## Arabidopsis thaliana LTP5 – Non-specific lipid-transfer protein 5 [Q9XFS7]

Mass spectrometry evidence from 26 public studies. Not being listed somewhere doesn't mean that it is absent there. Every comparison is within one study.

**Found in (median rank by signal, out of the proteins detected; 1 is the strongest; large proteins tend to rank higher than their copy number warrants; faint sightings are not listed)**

• rosette | no. 160 of 4600 (2 studies, 110 to 200)
• whole plant | no. 200 of 4800 (4 studies, 120 to 1300)
• shoot | no. 300 of 5000 (2 studies, 23 to 590)
• seedling | no. 450 of 4700 (9 studies, middle half 370 to 1800)
• seed | no. 2300 of 7800 (1 study)
• leaf epidermis | no. 2300 of 3700 (1 study)
• leaf epidermis (Arabidopsis thaliana with Fusarium graminearum) | no. 2300 of 3600 (1 study)

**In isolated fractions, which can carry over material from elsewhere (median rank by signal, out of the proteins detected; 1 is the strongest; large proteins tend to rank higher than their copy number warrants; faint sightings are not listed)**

• rosette, apoplast | no. 2 of 820 (1 study)
• leaf nuclei, nuclear extract | no. 260 of 1600 (1 study)
• leaf, membranes | no. 450 of 2600 (1 study)
• chloroplasts | no. 980 of 3700 (1 study)

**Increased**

• leaves of hydroponically grown Arabidopsis thaliana plants carrying dexamethasone-inducible Agrobacterium ipt (DEX:IPT); cold (5 °C, 7 days) at low light vs 20 °C at standard light, both with dexamethasone: 3.8×

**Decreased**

• seedlings of Arabidopsis thaliana Col-0; 150 mM NaCl for 2 days vs untreated, in Col-0: 5.9× (n=3)
• Arabidopsis thaliana Col-0 plants; carbon starvation vs control with carbon: 2.2× (n=4)
• Arabidopsis thaliana Col-0 plants; nitrogen starvation vs control with nitrogen: 2.1× (n=4)
• Arabidopsis thaliana plants; carbon starvation vs control with carbon, in atg5 knockout: 3.2× (n=4)
• Arabidopsis thaliana plants; nitrogen starvation vs control with nitrogen, in atg5 knockout: 3.3× (n=4); this study has 4 more such comparisons

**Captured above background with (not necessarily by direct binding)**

• streptavidin pull-downs from 10-day-old Arabidopsis thaliana seedlings; PININ-TurboID vs TurboID-YFP control: 3.7× (n=3)
• streptavidin pull-downs from biotin-treated Arabidopsis thaliana seedlings expressing TurboID fusions; ACINUS ΔRSB-TurboID pull-down vs YFP-TurboID control: 2.5× (n=3)
• streptavidin pull-downs from biotin-treated Arabidopsis thaliana seedlings expressing TurboID fusions; RSB-TurboID pull-down vs YFP-TurboID control: 2.9× (n=3)